## TG 14:0_16:0_17:0

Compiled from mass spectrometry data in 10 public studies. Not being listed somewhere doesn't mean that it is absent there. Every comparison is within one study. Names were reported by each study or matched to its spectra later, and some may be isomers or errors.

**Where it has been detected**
blood plasma (Homo sapiens) — 2 studies
HEK293 cells (Homo sapiens) — 1 study
subcutaneous adipose tissue (Homo sapiens) — 1 study
visceral adipose tissue (Homo sapiens) — 1 study
blood serum (Homo sapiens) — 1 study
MIA PaCa-2 cells (Homo sapiens) — 1 study
PANC-1 cells (Homo sapiens) — 1 study
white adipose tissue (Homo sapiens) — 1 study
adrenal gland (Mus musculus) — 1 study
brown adipose tissue (Mus musculus) — 1 study
eye (Mus musculus) — 1 study
kidney (Mus musculus) — 1 study
skeletal muscle (Mus musculus) — 1 study
white adipose tissue (Mus musculus) — 1 study
adipose tissue (Mus musculus) — 1 study
lung (Mus musculus) — 1 study
CD8+ T cells (Mus musculus) — 1 study